# Rattus norvegicus Pno1 RNA-binding protein PNO1

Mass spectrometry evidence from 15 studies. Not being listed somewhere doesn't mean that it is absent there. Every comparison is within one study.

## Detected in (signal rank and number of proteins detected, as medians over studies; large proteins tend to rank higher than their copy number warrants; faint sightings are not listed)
- skeletal muscle	no. 470 of 1700 (1 study)
- spleen	no. 720 of 2600 (1 study)
- heart primordium	no. 2000 of 7200 (1 study)
- primitive heart tube	no. 2500 of 7100 (1 study)
- PC12 cells	no. 2000 of 3900 (1 study)
- RCS cells	no. 1900 of 3400 (1 study)
- INS-1E cells	no. 3700 of 10000 (1 study)
- R28 cells	no. 2400 of 4200 (1 study)
- astrocytes	no. 2400 of 3700 (1 study)
- lung	no. 3400 of 6400 (2 studies, 1100 to 5700)
- kidney	no. 3100 of 5100 (2 studies, 1800 to 4300)
- INS-1 cells	no. 3100 of 5000 (1 study)
- liver	no. 3100 of 4900 (2 studies, 1500 to 4600)
- cultured neuronal cells	no. 3600 of 6300 (1 study)
- NR8383 cells	no. 3900 of 6000 (1 study)
- bone marrow mesenchymal stromal cells	no. 4300 of 7300 (1 study)

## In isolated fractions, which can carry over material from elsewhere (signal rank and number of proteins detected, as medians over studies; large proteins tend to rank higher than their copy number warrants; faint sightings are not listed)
- INS-1E cells, nucleus	no. 1600 of 9300 (1 study)

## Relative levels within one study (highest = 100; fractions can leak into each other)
- skeletal muscle 100, heart 64, spleen 37, testis 35, down to kidney 11
- fractions of INS-1E cells: nucleus 100, cytoplasm 43, whole 23, membranes 19

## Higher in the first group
- colonic epithelial cells isolated from male Wistar Munich rats; bile acid diet (1% w/w, 10 days) vs control diet: 1.5x (n=5)
- neonatal rat ventricular myocytes in culture; Tbx18 transduction vs GFP transduction: 1.4x (n=5)

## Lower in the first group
- rat RCS chondrosarcoma cells; Torin1 vs untreated, Fam134a knockout: 1.6x (n=4)

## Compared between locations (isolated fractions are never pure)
- Rattus norvegicus INS-1E cells; nucleus vs total lysate: 4.1x higher (n=3)
- Rattus norvegicus; kidney vs lung: 2.2x lower (n=8, technical repeats)